== Gamma-glutamylaminecyclotransferase (GGACT) in Bos taurus [Q0VFX9] ==

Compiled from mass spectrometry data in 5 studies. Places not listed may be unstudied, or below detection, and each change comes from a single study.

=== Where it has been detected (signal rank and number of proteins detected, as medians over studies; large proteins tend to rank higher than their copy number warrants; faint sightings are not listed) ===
  kidney	no. 380 of 5200 (1 study)
  liver	no. 420 of 720 (1 study)
  granulosa cells	no. 2200 of 4100 (1 study)
  submandibular gland	no. 1900 of 3100 (1 study)
  anterior pituitary	no. 2600 of 3800 (1 study)